**HOP2 – Hsp70-Hsp90 organizing protein 2, Arabidopsis thaliana**

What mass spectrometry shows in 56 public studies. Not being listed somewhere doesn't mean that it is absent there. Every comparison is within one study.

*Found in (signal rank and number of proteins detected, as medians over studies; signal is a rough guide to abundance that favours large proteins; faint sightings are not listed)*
* cell suspension culture | #180 of 4800 (1 study)
* cultured cells | #350 of 3500 (3 studies, 220 to 1100)
* mature pollen | #530 of 3700 (1 study)
* leaf epidermis (Arabidopsis thaliana with Fusarium graminearum) | #640 of 3600 (1 study)
* leaf epidermis | #680 of 3700 (1 study)
* embryo | #580 of 1900 (1 study)
* whole plant | #1000 of 4600 (5 studies, 710 to 2200)
* seedling | #1100 of 4200 (16 studies, middle half 730 to 1600)
* seed | #690 of 1400 (3 studies, 510 to 1000)
* leaf | #1100 of 3000 (9 studies, middle half 890 to 1800)
* dry seed | #1100 of 2800 (1 study)
* rosette | #1400 of 4000 (2 studies, 840 to 2100)
* root | #1800 of 5700 (6 studies, 1200 to 3000)
* shoot | #1800 of 5200 (4 studies, 1300 to 2500)

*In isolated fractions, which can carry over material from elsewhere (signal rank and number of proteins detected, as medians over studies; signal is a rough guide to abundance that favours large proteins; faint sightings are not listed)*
* leaf, endogenous peptides | #49 of 210 (1 study)
* germinating seed, heat-stable proteome | #140 of 490 (1 study)
* cell suspension culture, soluble fraction | #670 of 6000 (1 study)
* hypocotyl, cytosol | #790 of 2900 (1 study)
* seed, monosomes | #1900 of 6300 (1 study)

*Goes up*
* phosphate vs phosphite [Arabidopsis thaliana suspension cell cultures]: 1.6× (n=4)

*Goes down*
* imbibed (48 h) vs freshly harvested seeds, polysomal fraction [seeds of Arabidopsis thaliana accession Col-0]: 2.4× (n=3)

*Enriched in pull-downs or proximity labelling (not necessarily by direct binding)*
* MKK2-TurboID pull-down vs TurboID alone [streptavidin-enriched biotinylated proteins from aerial parts of estradiol-induced transgenic Arabidopsis thaliana plants]: 4.3× (n=3)
* CASP1-TurboID vs plasma membrane TurboID (SYP122) [streptavidin pull-downs from roots of Arabidopsis thaliana seedlings fed biotin]: 4.9× (n=3)
* BIN2-YFP-TurboID vs YFP-YFP-TurboID proximity labeling [transgenic Arabidopsis thaliana seedlings expressing TurboID fusions, grown 16 days on 14N or 15N medium]: 5.2× (n=2)